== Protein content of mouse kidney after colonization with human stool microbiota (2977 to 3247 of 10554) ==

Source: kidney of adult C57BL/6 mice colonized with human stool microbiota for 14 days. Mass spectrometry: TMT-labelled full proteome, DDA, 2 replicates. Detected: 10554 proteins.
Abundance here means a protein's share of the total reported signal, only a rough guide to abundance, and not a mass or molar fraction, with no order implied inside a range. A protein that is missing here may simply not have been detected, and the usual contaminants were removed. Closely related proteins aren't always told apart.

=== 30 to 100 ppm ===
• Abhd3 – Phospholipase ABHD3
• Agfg1 – Arf-GAP domain and FG repeat-containing protein 1
• Aif1l – Allograft inflammatory factor 1-like
• Amdhd2 – N-acetylglucosamine-6-phosphate deacetylase
• Ankle2 – Ankyrin repeat and LEM domain-containing protein 2
• Ankrd17 – Ankyrin repeat domain-containing protein 17
• Ankrd28 – Serine/threonine-protein phosphatase 6 regulatory ankyrin repeat subunit A
• Apip – Methylthioribulose-1-phosphate dehydratase
• Arfgef3 – Brefeldin A-inhibited guanine nucleotide-exchange protein 3
• Arhgef18 – Rho guanine nucleotide exchange factor 18
• Arhgef28 – Rho guanine nucleotide exchange factor 28
• Arih1 – E3 ubiquitin-protein ligase ARIH1
• Atg7 – Ubiquitin-like modifier-activating enzyme ATG7
• Atl1 – Atlastin-1
• Atp7a – Copper-transporting ATPase 1
• Bcan – Brevican core protein
• Bpnt2 – Golgi-resident adenosine 3',5'-bisphosphate 3'-phosphatase
• Bsnd – Barttin
• C2 – Complement C2
• C8a – Complement component C8 alpha chain
• Cacna2d1 – Voltage-dependent calcium channel subunit alpha-2/delta-1
• Camsap1 – Calmodulin-regulated spectrin-associated protein 1
• Card19 – Caspase recruitment domain-containing protein 19
• Cars2 – Probable cysteine--tRNA ligase, mitochondrial
• Cbx1 – Chromobox protein homolog 1
• Ccdc12 – Coiled-coil domain-containing protein 12
• Ccdc124 – Coiled-coil domain-containing protein 124
• Cgref1 – Cell growth regulator with EF hand domain protein 1
• Chd3 – DNA helicase
• Clcc1 – Chloride channel CLIC-like protein 1
• Clcn3 – H(+)/Cl(-) exchange transporter 3
• Clcn7 – H(+)/Cl(-) exchange transporter 7
• Cnot3 – CCR4-NOT transcription complex subunit 3
• Coa3 – Cytochrome c oxidase assembly factor 3 homolog, mitochondrial
• Cog2 – Conserved oligomeric Golgi complex subunit 2
• Cog5 – Conserved oligomeric Golgi complex subunit 5
• Coq3 – Ubiquinone biosynthesis O-methyltransferase, mitochondrial
• Coro2b – Coronin-2B
• Crip1 – Cysteine-rich protein 1
• Crym – Ketimine reductase mu-crystallin
• Cryzl1 – Quinone oxidoreductase-like protein 1
• Csrp2 – Cysteine and glycine-rich protein 2
• Ctnnd2 – Catenin delta-2
• Cwc15 – Spliceosome-associated protein CWC15 homolog
• Daam2 – Disheveled-associated activator of morphogenesis 2
• Dad1 – Dolichyl-diphosphooligosaccharide--protein glycosyltransferase subunit DAD1
• Dars2 – Aspartate--tRNA ligase, mitochondrial
• Dcaf8 – DDB1- and CUL4-associated factor 8
• Ddx41 – Probable ATP-dependent RNA helicase DDX41
• Dennd5b – DENN domain-containing protein 5B
• Dhcr24 – Delta(24)-sterol reductase
• Dhrs7 – Dehydrogenase/reductase SDR family member 7
• Dip2c – Disco-interacting protein 2 homolog C
• Dkc1 – H/ACA ribonucleoprotein complex subunit DKC1
• Dnajb12 – DnaJ homolog subfamily B member 12
• Dnajb4 – DnaJ homolog subfamily B member 4
• Dock5 – Dedicator of cytokinesis protein 5
• Dpp9 – Dipeptidyl peptidase 9
• Eif6 – Eukaryotic translation initiation factor 6
• Eloa – Elongin-A
• Enpp1 – Ectonucleotide pyrophosphatase/phosphodiesterase family member 1
• Ensa – Alpha-endosulfine
• Ergic3 – Endoplasmic reticulum-Golgi intermediate compartment protein 3
• Evpl – Envoplakin
• Exoc6b – Exocyst complex component 6B
• Exosc10 – Exosome complex component 10
• Fabp5 – Fatty acid-binding protein 5
• Fam107b – Protein FAM107B
• Fam98b – Protein FAM98B
• Fat1 – FAT atypical cadherin 1
• Fgd4 – FYVE, RhoGEF and PH domain-containing protein 4
• Fhit – Bis(5'-adenosyl)-triphosphatase
• Fhod1 – FH1/FH2 domain-containing protein 1
• Fndc3a – Fibronectin type-III domain-containing protein 3A
• Fry – Protein furry homolog
• Fuca2 – Plasma alpha-L-fucosidase
• Fxr2 – RNA-binding protein FXR2
• Gaa – Lysosomal alpha-glucosidase
• Gabarapl1 – Gamma-aminobutyric acid receptor-associated protein-like 1
• Gabarapl2 – Gamma-aminobutyric acid receptor-associated protein-like 2
• Gatb – Glutamyl-tRNA(Gln) amidotransferase subunit B, mitochondrial
• Gpam – Glycerol-3-phosphate acyltransferase 1, mitochondrial
• Grsf1 – G-rich sequence factor 1
• Gsk3b – Glycogen synthase kinase-3 beta
• Gsta1 – Glutathione S-transferase A1
• Gucy1a2 – guanylate cyclase
• Gucy1b1 – Guanylate cyclase soluble subunit beta-1
• Guf1 – Translation factor Guf1, mitochondrial
• H1-3 – Histone H1.3
• Hbs1l – HBS1-like protein
• Hdac2 – Histone deacetylase 2
• Hdgfl3 – Hepatoma-derived growth factor-related protein 3
• Hk2 – Hexokinase-2
• Hmbs – Porphobilinogen deaminase
• Hsd3b5 – NADPH-dependent 3-keto-steroid reductase Hsd3b5
• Ifi47 – GTP-binding protein
• Igfbp7 – Insulin-like growth factor-binding protein 7
• Ilkap – Integrin-linked kinase-associated serine/threonine phosphatase 2C
• Ints1 – Integrator complex subunit 1
• Ipo4 – Importin-4
• Jak1 – Tyrosine-protein kinase JAK1
• Kank2 – KN motif and ankyrin repeat domain-containing protein 2
• Kras – GTPase KRas
• Ldah – Lipid droplet-associated hydrolase
• Map2k4 – Dual specificity mitogen-activated protein kinase kinase 4
• Map7d1 – MAP7 domain-containing protein 1
• Map7d2 – MAP7 domain-containing protein 2
• Mapkapk2 – MAP kinase-activated protein kinase 2
• Mboat7 – Membrane-bound acylglycerophosphatidylinositol O-acyltransferase MBOAT7
• Memo1 – Protein MEMO1
• Met – Hepatocyte growth factor receptor
• Mfn1 – Mitofusin-1
• Mib1 – E3 ubiquitin-protein ligase MIB1
• Mien1 – Migration and invasion enhancer 1
• Mmrn2 – Multimerin-2
• Mobp – Myelin-associated oligodendrocyte basic protein
• Mrpl10 – Large ribosomal subunit protein uL10m
• Mrpl17 – Large ribosomal subunit protein bL17m
• Mrpl41 – Large ribosomal subunit protein mL41
• Mrpl47 – Large ribosomal subunit protein uL29m
• Mrps10 – Small ribosomal subunit protein uS10m
• Mrps28 – Small ribosomal subunit protein bS1m
• Mrtfb – Myocardin-related transcription factor B
• Mta1 – Metastasis-associated protein MTA1
• Mtmr12 – Myotubularin-related protein 12
• Mtres1 – Mitochondrial transcription rescue factor 1
• Myo19 – Unconventional myosin-XIX
• Naa50 – N-alpha-acetyltransferase 50
• Nagk – N-acetyl-D-glucosamine kinase
• Nap1l4 – Nucleosome assembly protein 1-like 4
• Nat2 – Arylamine N-acetyltransferase 2
• Nat8f5 – Probable N-acetyltransferase family 8 member 5
• Ncor1 – Nuclear receptor corepressor 1
• Nedd4l – E3 ubiquitin-protein ligase NEDD4-like
• Nedd8 – Ubiquitin-like protein NEDD8
• Nfia – Nuclear factor 1 A-type
• Nmnat3 – Nicotinamide/nicotinic acid mononucleotide adenylyltransferase 3
• Nt5e – 5'-nucleotidase
• Nudcd1 – NudC domain-containing protein 1
• Nup107 – Nuclear pore complex protein Nup107
• Nup54 – Nuclear pore complex protein Nup54
• Ogn – Mimecan
• Otud4 – OTU domain-containing protein 4
• Pald1 – Paladin
• Palmd – Palmdelphin
• Pank4 – 4'-phosphopantetheine phosphatase
• Pard3 – Partitioning defective 3 homolog
• Pcnt – Pericentrin
• Pdcd11 – Protein RRP5 homolog
• Pdcd4 – Programmed cell death protein 4
• Pde4dip – Myomegalin
• Pdk1 – [Pyruvate dehydrogenase (acetyl-transferring)] kinase isozyme 1, mitochondrial
• Pdlim2 – PDZ and LIM domain protein 2
• Pdlim7 – PDZ and LIM domain protein 7
• Pfdn1 – Prefoldin subunit 1
• Pgap1 – GPI inositol-deacylase
• Phf3 – PHD finger protein 3
• Phyhd1 – Phytanoyl-CoA dioxygenase domain-containing protein 1
• Pin1 – Peptidyl-prolyl cis-trans isomerase NIMA-interacting 1
• Plekhf2 – Pleckstrin homology domain-containing family F member 2
• Plpp3 – Phospholipid phosphatase 3
• Ppil2 – RING-type E3 ubiquitin-protein ligase PPIL2
• Ppm1h – Protein phosphatase 1H
• Ppp1r10 – Serine/threonine-protein phosphatase 1 regulatory subunit 10
• Ppp1r12b – Protein phosphatase 1 regulatory subunit 12B
• Ppp4r3a – Serine/threonine-protein phosphatase 4 regulatory subunit 3A
• Prepl – Prolyl endopeptidase-like
• Prkaa2 – 5'-AMP-activated protein kinase catalytic subunit alpha-2
• Prkca – Protein kinase C alpha type
• Prpf3 – U4/U6 small nuclear ribonucleoprotein Prp3
• Prpf4 – U4/U6 small nuclear ribonucleoprotein Prp4
• Prph – Peripherin
• Psme3 – Proteasome activator complex subunit 3
• Ptpra – Receptor-type tyrosine-protein phosphatase alpha
• Pts – 6-pyruvoyl tetrahydrobiopterin synthase
• Q8VE95 – UPF0598 protein C8orf82 homolog
• Q9CRC3 – UPF0235 protein C15orf40 homolog
• Qsox1 – Sulfhydryl oxidase 1
• Rab11b – Ras-related protein Rab-11B
• Rab5b – Ras-related protein Rab-5B
• Rabep2 – Rab GTPase-binding effector protein 2
• Rasal1 – RasGAP-activating-like protein 1
• Rb1cc1 – RB1-inducible coiled-coil protein 1
• Rbm12 – RNA-binding protein 12
• Rbm17 – Splicing factor 45
• Rbm6 – RNA-binding motif protein 6
• Rbpms – RNA-binding protein with multiple splicing
• Rnaset2a – Ribonuclease T2-A
• RO60 – RNA-binding protein Ro60
• Rptor – Regulatory-associated protein of mTOR
• Rras2 – Ras-related protein R-Ras2
• Sacs – Sacsin
• Sat2 – Thialysine N-epsilon-acetyltransferase
• Sel1l – Protein sel-1 homolog 1
• Serpina3n – Serine protease inhibitor A3N
• Serpind1 – Heparin cofactor 2
• Sf3b5 – Splicing factor 3B subunit 5
• Sfxn2 – Sideroflexin-2
• Sgip1 – SH3-containing GRB2-like protein 3-interacting protein 1
• Sh3glb1 – Endophilin-B1
• Shpk – Sedoheptulokinase
• Slc19a1 – Reduced folate transporter
• Slc22a26 – Solute carrier family 22 (organic cation transporter), member 26
• Slc25a36 – Solute carrier family 25 member 36
• Slc44a2 – Choline transporter-like protein 2
• Slc5a12 – Sodium-coupled monocarboxylate transporter 2
• Slc6a6 – Sodium- and chloride-dependent taurine transporter
• Snap47 – Synaptosomal-associated protein 47
• Sncg – Gamma-synuclein
• Snrpa – U1 small nuclear ribonucleoprotein A
• Sos1 – Son of sevenless homolog 1
• Sp100 – Nuclear autoantigen Sp-100
• Specc1l – Cytospin-A
• Sptlc1 – Serine palmitoyltransferase 1
• Srgap2 – SLIT-ROBO Rho GTPase-activating protein 2
• Srprb – Signal recognition particle receptor subunit beta
• Srsf11 – Serine and arginine-rich-splicing factor 11
• Ssr1 – Translocon-associated protein subunit alpha
• Stambp – STAM-binding protein
• Stat6 – Signal transducer and transcription activator 6
• Stbd1 – Starch-binding domain-containing protein 1
• Stim1 – Stromal interaction molecule 1
• Strbp – Spermatid perinuclear RNA-binding protein
• Stx3 – Syntaxin-3
• Stxbp5l – Syntaxin-binding protein 5-like
• Sun2 – SUN domain-containing protein 2
• Tacc1 – Transforming acidic coiled-coil-containing protein 1
• Tango2 – Transport and Golgi organization 2 homolog
• Tbc1d15 – TBC1 domain family member 15
• Tbce – Tubulin-specific chaperone E
• Tead4 – Transcriptional enhancer factor TEF-3
• Tecpr1 – Tectonin beta-propeller repeat-containing protein 1
• Tes – Testin
• Them7 – Novel Thioesterase superfamily domain and Saposin A-type domain containing protein (0610012H03Rik)
• Tial1 – Nucleolysin TIAR
• Timm21 – Mitochondrial import inner membrane translocase subunit Tim21
• Timm8b – Mitochondrial import inner membrane translocase subunit Tim8 B
• Tma7 – Translation machinery-associated protein 7
• Tmem109 – Voltage-gated monoatomic cation channel TMEM109
• Tmem143 – Transmembrane protein 143
• Tnik – Traf2 and NCK-interacting protein kinase
• Tomm34 – Mitochondrial import receptor subunit TOM34
• Tp53bp2 – Apoptosis-stimulating of p53 protein 2
• Trappc10 – Trafficking protein particle complex subunit 10
• Trim32 – E3 ubiquitin-protein ligase TRIM32
• Tsc1 – Hamartin
• Ttc1 – Tetratricopeptide repeat protein 1
• Ttc7a – Tetratricopeptide repeat protein 7A
• Ttc7b – Tetratricopeptide repeat protein 7B
• Txndc12 – Thioredoxin domain-containing protein 12
• U2af1 – Splicing factor U2AF 35 kDa subunit
• Uba52 – Ubiquitin-ribosomal protein eL40 fusion protein
• Ube4b – Ubiquitin conjugation factor E4 B
• Ublcp1 – Ubiquitin-like domain-containing CTD phosphatase 1
• Ubr5 – E3 ubiquitin-protein ligase UBR5
• Ubxn6 – UBX domain-containing protein 6
• Uchl5 – Ubiquitin carboxyl-terminal hydrolase isozyme L5
• Uckl1 – Uridine-cytidine kinase-like 1
• Ugt2b38 – UDP glucuronosyltransferase 2 family, polypeptide B38
• Upf2 – Regulator of nonsense transcripts 2
• Vac14 – Protein VAC14 homolog
• Vps39 – Vam6/Vps39-like protein
• Vti1a – Vesicle transport through interaction with t-SNAREs homolog 1A
• Wasl – Actin nucleation-promoting factor WASL
• Wdr47 – WD repeat-containing protein 47
• Wdr82 – WD repeat-containing protein 82
• Xrn1 – 5'-3' exoribonuclease 1
• Ylpm1 – YLP motif-containing protein 1
• Zbtb8os – Protein archease
• Zc3h18 – Zinc finger CCCH domain-containing protein 18
• Znf207 – BUB3-interacting and GLEBS motif-containing protein ZNF207